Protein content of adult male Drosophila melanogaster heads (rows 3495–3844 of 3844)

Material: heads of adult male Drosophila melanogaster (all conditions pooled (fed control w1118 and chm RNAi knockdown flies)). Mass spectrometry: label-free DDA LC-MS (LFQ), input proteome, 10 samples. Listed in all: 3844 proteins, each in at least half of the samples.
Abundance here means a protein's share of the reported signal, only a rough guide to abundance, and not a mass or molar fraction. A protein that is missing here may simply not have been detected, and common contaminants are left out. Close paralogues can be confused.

| Rank | Gene | Protein name | Abundance (ppm) |
| --- | --- | --- | --- |
| 3495 | Pih1D1 | PIH1 domain containing 1, isoform D | 6 |
| 3496 | Art7 | Protein arginine N-methyltransferase 7 | 6 |
| 3497 | Snapin | SNAPIN protein homolog | 6 |
| 3498 | pita | Zinc finger protein pita | 6 |
| 3499 | GYCb100B | LD24894p | 5.9 |
| 3500 | Nhe2 | Sodium/hydrogen exchanger | 5.9 |
| 3501 | Dmel\CG11137 | ER membrane protein complex subunit 4 | 5.9 |
| 3502 | Octbeta2R | Octopamine receptor beta-2R | 5.9 |
| 3503 | Dmel\CG13840 | Uncharacterized protein | 5.9 |
| 3504 | psidin | Phagocyte signaling-impaired protein | 5.9 |
| 3505 | CG10857 | GH21062p | 5.9 |
| 3506 | l(1)G0320 | Translocon-associated protein subunit alpha | 5.9 |
| 3507 | Bub3 | Bub3, isoform A | 5.9 |
| 3508 | cac | Voltage-dependent calcium channel type A subunit alpha-1 | 5.9 |
| 3509 | Ca-Ma2d | Ca[2+] channel Muscle-specific alpha2/delta subunit, isoform A | 5.9 |
| 3510 | NaPi-III | Phosphate transporter | 5.8 |
| 3511 | Tdrd3 | Survival of motor neuron-related-splicing factor 30 | 5.8 |
| 3512 | Dmel\CG32109 | RE60105p | 5.8 |
| 3513 | Dmel\CG5828 | 4'-phosphopantetheine phosphatase | 5.8 |
| 3514 | l(1)G0193 | Lethal (1) G0193, isoform B | 5.8 |
| 3515 | Cyp4d2 | Cytochrome P450 4d2 | 5.8 |
| 3516 | Npc1a | Niemann-Pick type C-1a, isoform E | 5.8 |
| 3517 | Ass | Argininosuccinate synthase | 5.8 |
| 3518 | Nup153 | Nuclear pore complex protein Nup153 | 5.8 |
| 3519 | mRpL15 | Large ribosomal subunit protein uL15m | 5.8 |
| 3520 | Dmel\CG1092 | RE36666p | 5.8 |
| 3521 | cmb | Combover, isoform A | 5.8 |
| 3522 | sgl | UDP-glucose 6-dehydrogenase | 5.7 |
| 3523 | Pp4-19C | Serine/threonine-protein phosphatase 4 catalytic subunit | 5.7 |
| 3524 | Dmel\CG7806 | LD42916p | 5.7 |
| 3525 | Adcy1 | Adenylate cyclase 1 | 5.7 |
| 3526 | Cyp4ac2 | Probable cytochrome P450 4ac2 | 5.6 |
| 3527 | Dmel\CG31637 | LD35051p | 5.6 |
| 3528 | CG5741 | Uncharacterized protein, isoform F | 5.6 |
| 3529 | Abl | Tyrosine-protein kinase Abl | 5.6 |
| 3530 | Dmel\CG1695 | Small G protein signaling modulator 2 | 5.6 |
| 3531 | Dmel\CG5510 | RE50040p | 5.6 |
| 3532 | yellow-d2 | RH49821p | 5.6 |
| 3533 | Rbf | Retinoblastoma family protein | 5.6 |
| 3534 | indra | Zinc finger protein indra | 5.6 |
| 3535 | CG4564 | LD46629p | 5.6 |
| 3536 | Scm | Polycomb protein Scm | 5.6 |
| 3537 | HSP20 | NudC domain-containing protein 1 | 5.6 |
| 3538 | BcDNA:RH31685 | FI20128p1 | 5.5 |
| 3539 | mRpL20 | Large ribosomal subunit protein bL20m | 5.5 |
| 3540 | A4UZI0 | Kinesin heavy chain 73, isoform C | 5.5 |
| 3541 | Vti1b | FI17308p1 | 5.5 |
| 3542 | gammaTub23C | Tubulin gamma-1 chain | 5.5 |
| 3543 | smog | Smog, isoform E | 5.5 |
| 3544 | Ctr9 | Ctr9, isoform A | 5.5 |
| 3545 | Dmel\CG8671 | IP16294p | 5.5 |
| 3546 | ima | LD36653p | 5.5 |
| 3547 | Ttc19 | Tetratricopeptide repeat protein 19 homolog, mitochondrial | 5.5 |
| 3548 | cysu | Curly Su | 5.5 |
| 3549 | RAF2 | LD37257p | 5.5 |
| 3550 | Dmel\CG3548 | Regulatory protein zeste | 5.5 |
| 3551 | List | Transporter | 5.4 |
| 3552 | Sirt4 | NAD-dependent protein deacylase Sirt4 | 5.4 |
| 3553 | Obp18a | Odorant-binding protein 18a | 5.4 |
| 3554 | Dmel\CG9646 | FI21220p1 | 5.4 |
| 3555 | tyf | Twenty-four, isoform B | 5.4 |
| 3556 | Ns4 | Guanine nucleotide-binding protein-like 1 | 5.4 |
| 3557 | Dmel\CG9664 | Uncharacterized protein, isoform A | 5.4 |
| 3558 | Dmel\CG7556 | GH07340p | 5.4 |
| 3559 | Dmel\CG17565 | Protein farnesyltransferase subunit beta | 5.4 |
| 3560 | imd | Protein immune deficiency | 5.3 |
| 3561 | DEF8 | Differentially expressed in FDCP 8 homolog | 5.3 |
| 3562 | Nup93-2 | Nuclear pore protein | 5.3 |
| 3563 | ewg | DNA-binding protein Ewg | 5.2 |
| 3564 | Dmel\CG11414 | RING-type E3 ubiquitin transferase | 5.2 |
| 3565 | Hsl | Hormone-sensitive lipase, isoform A | 5.2 |
| 3566 | CG6043 | Uncharacterized protein, isoform F | 5.2 |
| 3567 | Dmel\CG8726 | SD08108p | 5.2 |
| 3568 | Fitm2 | Acyl-coenzyme A diphosphatase FITM2 | 5.2 |
| 3569 | blo | FI03652p | 5.2 |
| 3570 | Rat1 | 5'-3' exoribonuclease 2 homolog | 5.2 |
| 3571 | CG34039-RA | IP19808p | 5.2 |
| 3572 | CT16557 | RH61136p | 5.2 |
| 3573 | BcDNA:RH68528 | RH68528p | 5.1 |
| 3574 | mRpS7 | Small ribosomal subunit protein uS7m | 5.1 |
| 3575 | CG12096 | 26S proteasome non-ATPase regulatory subunit 5 | 5.1 |
| 3576 | kairos | GH13094p | 5.1 |
| 3577 | mRpL40 | Mitochondrial ribosomal protein L40 | 5.1 |
| 3578 | Usp1 | BcDNA.LD22910 | 5.1 |
| 3579 | Dmel\CG10565 | LD23875p | 5.1 |
| 3580 | Dmel\CG4041 | LD42868p | 5.1 |
| 3581 | Top3beta | DNA topoisomerase 3-beta | 5 |
| 3582 | fw | Furrowed, isoform A | 5 |
| 3583 | Cog3 | Conserved oligomeric Golgi complex subunit 3 | 5 |
| 3584 | anon-WO0140519.252 | Uncharacterized protein, isoform D | 5 |
| 3585 | Pgant5 | Polypeptide N-acetylgalactosaminyltransferase 5 | 5 |
| 3586 | Ser7 | GH14088p | 5 |
| 3587 | Dmel\CG16756 | lysozyme | 5 |
| 3588 | Baldspot | Very long chain fatty acid elongase 6 | 5 |
| 3589 | TotM | Protein Turandot M | 5 |
| 3590 | PRAS40 | LOBE | 5 |
| 3591 | scb | Integrin alpha-PS3 | 4.9 |
| 3592 | CG9393 | Metaxin-1 homolog | 4.9 |
| 3593 | mino | Minotaur, isoform B | 4.9 |
| 3594 | Cep97 | Centrosomal protein 97kDa, isoform B | 4.9 |
| 3595 | Csk | Tyrosine-protein kinase | 4.9 |
| 3596 | Dmel\CG5346 | FI07970p | 4.9 |
| 3597 | yellow-h | Dopaminechrome tautomerase | 4.9 |
| 3598 | Nup133 | Nuclear pore complex protein Nup133 | 4.9 |
| 3599 | Nab2 | Zinc finger CCCH domain-containing protein 14 | 4.9 |
| 3600 | Nep1 | Neprilysin-1 | 4.9 |
| 3601 | CG6934 | Uncharacterized protein, isoform C | 4.9 |
| 3602 | RtGEF | GH28580p | 4.9 |
| 3603 | Dmel\CG8468 | SD10469p | 4.8 |
| 3604 | Dmel\CG31522 | Elongation of very long chain fatty acids protein | 4.8 |
| 3605 | Dmel\CG2186 | Uncharacterized protein, isoform A | 4.8 |
| 3606 | Dmel\CG10011 | ANK_REP_REGION domain-containing protein | 4.8 |
| 3607 | Dmel\CG17841 | BcDNA.GH12326 | 4.8 |
| 3608 | Rip11 | GH05001p | 4.7 |
| 3609 | Dmel\CG7191 | Uncharacterized protein, isoform B | 4.7 |
| 3610 | CAH9 | Carbonic anhydrase 9 | 4.7 |
| 3611 | Dmel\CG17292 | GH01208p | 4.7 |
| 3612 | Dmel\CG4678 | Uncharacterized protein, isoform L | 4.7 |
| 3613 | CG8230 | Dymeclin | 4.7 |
| 3614 | mdcds_8484 | LD19823p | 4.7 |
| 3615 | fl(2)d | Pre-mRNA-splicing regulator female-lethal(2)D | 4.7 |
| 3616 | Dmel\CG8300 | LP10445p | 4.7 |
| 3617 | TfIIFbeta | General transcription factor IIF subunit 2 | 4.7 |
| 3618 | Rel | Nuclear factor NF-kappa-B p110 subunit | 4.7 |
| 3619 | Dmel\CG3719 | EG:132E8.3 protein | 4.6 |
| 3620 | Dmel\CG5805 | GH22160p | 4.6 |
| 3621 | Dmel\CG6282 | Uncharacterized protein, isoform D | 4.6 |
| 3622 | Sardh | Sarcosine dehydrogenase | 4.6 |
| 3623 | Dmel\CG15386 | Uncharacterized protein | 4.6 |
| 3624 | mcw | AT17811p | 4.6 |
| 3625 | fliI | Protein flightless-1 | 4.6 |
| 3626 | mRpL36 | Ribosomal protein | 4.6 |
| 3627 | Cen | Centrocortin, isoform A | 4.6 |
| 3628 | Ric | RIC (Ras which interacts with Calmodulin) | 4.5 |
| 3629 | Dmel\CG13384 | SD05512p | 4.5 |
| 3630 | Dmel\CG6583 | FI02817p | 4.5 |
| 3631 | Syx17 | GH06387p | 4.5 |
| 3632 | Cpr76Bd | Cuticular protein 76Bd, isoform B | 4.5 |
| 3633 | CT18477 | GH08155p | 4.5 |
| 3634 | cdc14 | Cell division cycle 14, isoform A | 4.5 |
| 3635 | eIF2Balpha | Eukaryotic translation initiation factor 2B subunit alpha | 4.5 |
| 3636 | g | AP-3 complex subunit delta | 4.5 |
| 3637 | Ctl2 | Choline transporter-like 2 | 4.5 |
| 3638 | PIG-K | Putative GPI-anchor transamidase | 4.5 |
| 3639 | Dmel\CG11396 | RE19263p | 4.5 |
| 3640 | BORCS7 | BLOC-1-related complex subunit 7 | 4.5 |
| 3641 | Dmel\CG5404 | GH25012p | 4.4 |
| 3642 | Wdr20 | WD repeat-containing protein 20 homolog | 4.4 |
| 3643 | SLC5A11 | GH19970p | 4.4 |
| 3644 | Dmel\CG3061 | RH07106p | 4.4 |
| 3645 | CG40500 | Uncharacterized protein, isoform C | 4.4 |
| 3646 | zf30C | LD23102p | 4.4 |
| 3647 | Prp5 | Probable ATP-dependent RNA helicase DDX46 | 4.4 |
| 3648 | Dmel\CG10513 | GH13495p | 4.4 |
| 3649 | CG30347 | Uncharacterized protein, isoform E | 4.4 |
| 3650 | Lst8 | Protein LST8 homolog | 4.4 |
| 3651 | Cf2 | Chorion transcription factor Cf2 | 4.4 |
| 3652 | Pi3K21B | Pi3K21B, isoform B | 4.4 |
| 3653 | Tom7 | Mitochondrial import receptor subunit TOM7 homolog | 4.4 |
| 3654 | MKP-4 | Dual specificity protein phosphatase MPK-4 | 4.3 |
| 3655 | CG11935 | palmitoyl-protein hydrolase | 4.3 |
| 3656 | Dmel\CG9008 | Glucose-6-phosphate 1-epimerase | 4.3 |
| 3657 | LP06294.5prime | LP17136p | 4.2 |
| 3658 | Sil1 | Nucleotide exchange factor Sil1 | 4.2 |
| 3659 | Cyp6u1 | Probable cytochrome P450 6u1 | 4.2 |
| 3660 | CG4951 | Uncharacterized protein CG4951 | 4.2 |
| 3661 | Pus7 | Pseudouridylate synthase 7 homolog | 4.2 |
| 3662 | PMP34 | Peroxisomal membrane protein 34, isoform A | 4.2 |
| 3663 | PhLP3 | Phosducin-like protein 3 | 4.2 |
| 3664 | Dmel\CG4593 | Coiled-coil domain-containing protein 25 | 4.2 |
| 3665 | su(f) | Protein suppressor of forked | 4.2 |
| 3666 | GAPcenA | GTPase activating protein and centrosome-associated, isoform B | 4.2 |
| 3667 | Pi3K92E | PI-3 kinase | 4.2 |
| 3668 | Dmel\CG15202 | Uncharacterized protein, isoform A | 4.2 |
| 3669 | Fibp | Fibp, isoform B | 4.2 |
| 3670 | Elp1 | Elongator complex protein 1 | 4.2 |
| 3671 | Rint1 | RINT1-like protein | 4.1 |
| 3672 | ICA69 | GH23156p | 4.1 |
| 3673 | Dmel\CG14778 | Protein sym1 | 4.1 |
| 3674 | dom | Helicase domino | 4.1 |
| 3675 | tko | Small ribosomal subunit protein uS12m | 4 |
| 3676 | Cul4 | Cullin 4, isoform A | 4 |
| 3677 | jp | GH28348p | 4 |
| 3678 | Tsp42Ed | Tetraspanin | 4 |
| 3679 | rudhira | Breast carcinoma-amplified sequence 3 homolog | 4 |
| 3680 | pcx | Protein pecanex | 4 |
| 3681 | Kank | Kank, isoform D | 4 |
| 3682 | Ythdc1 | YTH domain-containing protein 1 | 4 |
| 3683 | js | Jiangshi, isoform A | 4 |
| 3684 | mfrn | Mitoferrin | 4 |
| 3685 | l(2)SH0542 | IP20706p | 3.9 |
| 3686 | Dmel\CG7800 | FI02011p | 3.9 |
| 3687 | CG6153 | PITH domain-containing protein CG6153 | 3.9 |
| 3688 | Cyp12c1 | Probable cytochrome P450 12c1, mitochondrial | 3.9 |
| 3689 | usp | Protein ultraspiracle | 3.9 |
| 3690 | btsz | Bitesize, isoform D | 3.9 |
| 3691 | stj | SD07723p | 3.9 |
| 3692 | 6959 | Uncharacterized protein, isoform A | 3.8 |
| 3693 | CG1657 | Receptor-mediated endocytosis protein 6 homolog | 3.8 |
| 3694 | Adf1 | Transcription factor Adf-1 | 3.8 |
| 3695 | Sym | Symplekin | 3.8 |
| 3696 | Dmel\CG12121 | RE59932p | 3.8 |
| 3697 | Taz | Tafazzin | 3.8 |
| 3698 | PNPase | polyribonucleotide nucleotidyltransferase | 3.8 |
| 3699 | CG7218 | Protein TAPT1 homolog | 3.7 |
| 3700 | MED4 | Mediator of RNA polymerase II transcription subunit 4 | 3.7 |
| 3701 | Dmel\CG1951 | LD39455p | 3.7 |
| 3702 | Nepl18 | Neprilysin-like 18 | 3.7 |
| 3703 | FBgn | Uncharacterized protein, isoform B | 3.7 |
| 3704 | Nulp1 | BcDNA.GH11023 | 3.7 |
| 3705 | Dmel\CG12106 | COMM domain-containing protein 3 | 3.7 |
| 3706 | Dmel\CG8768 | GH17516p | 3.7 |
| 3707 | Def | Defensin | 3.7 |
| 3708 | Cog7 | Conserved oligomeric Golgi complex subunit 7 | 3.6 |
| 3709 | nonA-l | Protein no-on-transient A | 3.6 |
| 3710 | TH1 | Negative elongation factor D | 3.6 |
| 3711 | red | RH05737p | 3.6 |
| 3712 | Ddx1 | ATP-dependent RNA helicase Ddx1 | 3.6 |
| 3713 | CDC50 | CDC50, isoform A | 3.6 |
| 3714 | NimB4 | GH23407p | 3.6 |
| 3715 | Nct | Nicastrin | 3.5 |
| 3716 | Ero1L | Ero1-like protein | 3.5 |
| 3717 | Ibf2 | Insulator binding factor 2 | 3.5 |
| 3718 | Dmel\CG14721 | Thiamine pyrophosphokinase 1 | 3.5 |
| 3719 | Cyp6d4 | Probable cytochrome P450 6d4 | 3.5 |
| 3720 | spir | Protein spire | 3.5 |
| 3721 | Ance-5 | Angiotensin-converting enzyme | 3.4 |
| 3722 | Plod | Procollagen-lysine,2-oxoglutarate 5-dioxygenase | 3.4 |
| 3723 | RN-tre | Related to the N terminus of tre oncogene, isoform B | 3.4 |
| 3724 | tex | FI07663p | 3.4 |
| 3725 | BORCS6 | BLOC-1 related complex subunit 6, isoform A | 3.4 |
| 3726 | csw | Tyrosine-protein phosphatase corkscrew | 3.3 |
| 3727 | Irc | GH11385p | 3.3 |
| 3728 | Dmel\CG7695 | GEO10850p1 | 3.3 |
| 3729 | beat-IIa | Beaten path IIa | 3.3 |
| 3730 | CG42240-RA | LD32923p | 3.3 |
| 3731 | nAChRalpha1 | Acetylcholine receptor subunit alpha-like 1 | 3.3 |
| 3732 | Taf6 | Transcription initiation factor TFIID subunit 6 | 3.3 |
| 3733 | Dmel\CG31689 | Uncharacterized protein, isoform H | 3.3 |
| 3734 | Xport-A | Exit protein of rhodopsin and TRP A | 3.2 |
| 3735 | nAChRalpha2 | Acetylcholine receptor subunit alpha-like 2 | 3.2 |
| 3736 | Dmel\CG5913 | Protein FAM98B | 3.2 |
| 3737 | Ulp1 | GH15225p | 3.2 |
| 3738 | CG11955 | Aminopeptidase | 3.2 |
| 3739 | C3G | Guanine nucleotide-releasing factor 2 | 3.2 |
| 3740 | CG17202 | c-Myc-binding protein homolog | 3.2 |
| 3741 | Pss | Phosphatidylserine synthase | 3.2 |
| 3742 | Slob | Slowpoke-binding protein | 3.2 |
| 3743 | DAT | Sodium-dependent dopamine transporter | 3.1 |
| 3744 | Dmel\CG12848 | IP05433p | 3.1 |
| 3745 | CysRS-m | Cysteinyl-tRNA synthetase, mitochondrial, isoform A | 3.1 |
| 3746 | Tim9b | Mitochondrial import inner membrane translocase subunit Tim10B | 3.1 |
| 3747 | kmr | Kramer, isoform I | 3 |
| 3748 | Appl | Amyloid-beta-like protein | 3 |
| 3749 | CDC40 | Pre-mRNA-processing factor 17 | 3 |
| 3750 | chico | Insulin receptor substrate 1 | 3 |
| 3751 | ATP7 | ATP7, isoform B | 3 |
| 3752 | crq | Protein croquemort | 2.9 |
| 3753 | IntS11 | Integrator complex subunit 11 | 2.9 |
| 3754 | Dmel\CG14641 | Pre-mRNA-splicing factor RBM22 | 2.9 |
| 3755 | Bcs1 | Mitochondrial chaperone BCS1 | 2.9 |
| 3756 | Mgrn1 | RING-type E3 ubiquitin transferase | 2.9 |
| 3757 | Top1 | DNA topoisomerase 1 | 2.9 |
| 3758 | CG12167 | Uncharacterized protein, isoform B | 2.9 |
| 3759 | Obp83b | Pheromone-binding protein-related protein 6 | 2.9 |
| 3760 | RhoGEF3 | Rho guanine nucleotide exchange factor 3, isoform M | 2.8 |
| 3761 | Tbc1d15-17 | TBC1 domain family member 15 | 2.8 |
| 3762 | CG7694 | E3 ubiquitin-protein ligase RNF181 homolog | 2.8 |
| 3763 | Dmel\CG6683 | LD07728p | 2.8 |
| 3764 | Khk | RE49431p | 2.8 |
| 3765 | elF-4A | Uncharacterized protein, isoform C | 2.8 |
| 3766 | Ance-3 | Angiotensin-converting enzyme | 2.8 |
| 3767 | d4 | D4, isoform C | 2.8 |
| 3768 | ClC-a | Chloride channel protein 2 | 2.8 |
| 3769 | Tpr2 | Tetratricopeptide repeat protein 2 | 2.7 |
| 3770 | Ugt301D1 | UDP-glucuronosyltransferase | 2.7 |
| 3771 | Rlip | RalA-binding protein 1 | 2.7 |
| 3772 | RNaseZ | Ribonuclease Z, mitochondrial | 2.7 |
| 3773 | Rrp46 | FI06805p | 2.6 |
| 3774 | CT23219 | Ig-like domain-containing protein | 2.6 |
| 3775 | htk | Hat-trick, isoform D | 2.6 |
| 3776 | MICU1 | Calcium uptake protein 1 homolog, mitochondrial | 2.6 |
| 3777 | dsd | Distracted, isoform B | 2.5 |
| 3778 | CrebB | Cyclic AMP response element-binding protein B | 2.5 |
| 3779 | Eip93F | Ecdysone-induced protein 93F, isoform A | 2.5 |
| 3780 | 24639695 | Uncharacterized protein | 2.5 |
| 3781 | mib2 | RING-type E3 ubiquitin transferase | 2.4 |
| 3782 | Myo95E | Myosin 95E, isoform B | 2.4 |
| 3783 | Elp5 | Elongator complex protein 5 | 2.4 |
| 3784 | jigr1 | Jing interacting gene regulatory 1, isoform A | 2.4 |
| 3785 | CG7860 | Probable isoaspartyl peptidase/L-asparaginase CG7860 | 2.4 |
| 3786 | Mkp3 | Dual specificity protein phosphatase Mpk3 | 2.4 |
| 3787 | Dmel\CG2841 | EG:BACH48C10.5 protein | 2.4 |
| 3788 | Mtr4 | RNA helicase | 2.3 |
| 3789 | Dmel\CG7408 | Uncharacterized protein, isoform B | 2.3 |
| 3790 | Rabex-5 | Rabaptin-5-associated exchange factor for Rab5 | 2.3 |
| 3791 | Dmel\CG11737 | RE12402p | 2.3 |
| 3792 | Dmel\CG4552 | TBC1 domain family member 23 | 2.3 |
| 3793 | Pcif1 | FI17508p1 | 2.3 |
| 3794 | Dmel\CG17168 | RE68879p | 2.1 |
| 3795 | Dmel\CG34331 | Uncharacterized protein, isoform B | 2.1 |
| 3796 | Ten-a | Teneurin-a | 2.1 |
| 3797 | Hmbs | hydroxymethylbilane synthase | 2.1 |
| 3798 | Dmel\CG8929 | Uncharacterized protein, isoform C | 2 |
| 3799 | PICK1 | Protein interacting with C kinase 1, isoform B | 2 |
| 3800 | Nep6 | FI12805p | 2 |
| 3801 | Cals | Calsyntenin-1 | 2 |
| 3802 | Dmel\CG6567 | palmitoyl-protein hydrolase | 2 |
| 3803 | Syx16 | Syntaxin 16 | 2 |
| 3804 | modSP | Modular serine protease | 2 |
| 3805 | idc | Identity crisis | 2 |
| 3806 | Dmel\CG10543 | Uncharacterized protein, isoform D | 1.9 |
| 3807 | Alg9 | Alpha-1,2-mannosyltransferase Alg9 | 1.9 |
| 3808 | Dmel\CG13917 | GH15728p | 1.9 |
| 3809 | Nepl19 | Neprilysin-like 19 | 1.9 |
| 3810 | Acbp7 | LD25952p | 1.9 |
| 3811 | CRIF | CR6-interacting factor | 1.8 |
| 3812 | Dmel\CG4287 | GH08991p | 1.6 |
| 3813 | dao | Down and out, isoform C | 1.6 |
| 3814 | fand | Pre-mRNA-splicing factor syf1 homolog | 1.6 |
| 3815 | yrt | Yurt delta | 1.6 |
| 3816 | Clbn | Ribosome quality control complex subunit NEMF homolog | 1.5 |
| 3817 | Mfap1 | Microfibrillar-associated protein 1 | 1.5 |
| 3818 | Hacd1 | Very-long-chain (3R)-3-hydroxyacyl-CoA dehydratase | 1.5 |
| 3819 | Dmel\CG8401 | Uncharacterized protein | 1.5 |
| 3820 | Dmel\CG15369 | GEO12084p1 | 1.4 |
| 3821 | dRNF34 | Uncharacterized protein, isoform A | 1.4 |
| 3822 | Reg-5 | Rhythmically expressed gene 5 protein | 1.3 |
| 3823 | NKAIN | Sodium/potassium-transporting ATPase subunit beta-1-interacting protein | 1.3 |
| 3824 | anon-87Ab | LD21727p | 1.3 |
| 3825 | thoc7 | THO complex protein 7 | 1.2 |
| 3826 | frm | Farmer, isoform H | 1.1 |
| 3827 | GramD1B | GRAM domain containing 1B, isoform G | 1.1 |
| 3828 | BcDNA:AT13539 | AT13539p | 1.1 |
| 3829 | Ufd4 | E3 ubiquitin-protein ligase Ufd4 | 1 |
| 3830 | Ziz | Zizimin, isoform I | 1 |
| 3831 | Trpm | Transient receptor potential cation channel trpm | 1 |
| 3832 | CG15207 | Uncharacterized protein, isoform C | 0.92 |
| 3833 | DIP-theta | Dpr-interacting protein theta | 0.85 |
| 3834 | Acp36DE | Accessory gland protein Acp36DE | 0.8 |
| 3835 | Ythdf | YTH domain-containing family protein | 0.76 |
| 3836 | p8 | RH17958p | 0.73 |
| 3837 | Gug | Grunge, isoform A | 0.69 |
| 3838 | DIP-zeta | Dpr-interacting protein zeta, isoform C | 0.65 |
| 3839 | BcDNA:GH21254 | Uncharacterized protein | 0.58 |
| 3840 | ctrip | Circadian trip, isoform M | 0.51 |
| 3841 | gce | Germ cell-expressed bHLH-PAS, isoform C | 0.4 |
| 3842 | Dmel\CG34034 | Uncharacterized protein | 0.3 |
| 3843 | Trf4-1 | Non-canonical poly(A) RNA polymerase protein Trf4-1 | 0.24 |
| 3844 | Toll-6 | Toll-like receptor 6 | 0.11 |